RPS7 40S ribosomal protein S7, Chlorocebus sabaeus

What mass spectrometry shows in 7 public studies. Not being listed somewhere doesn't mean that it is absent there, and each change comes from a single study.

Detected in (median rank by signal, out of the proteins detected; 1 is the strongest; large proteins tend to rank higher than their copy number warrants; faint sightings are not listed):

- COS-7 cells — rank 230 of 7900 (1 study)
- Vero E6 cells (Chlorocebus sabaeus with Severe acute respiratory syndrome coronavirus 2) — rank 180 of 2900 (6 studies, 140 to 360)
- Vero E6 cells — rank 280 of 5100 (2 studies, 190 to 360)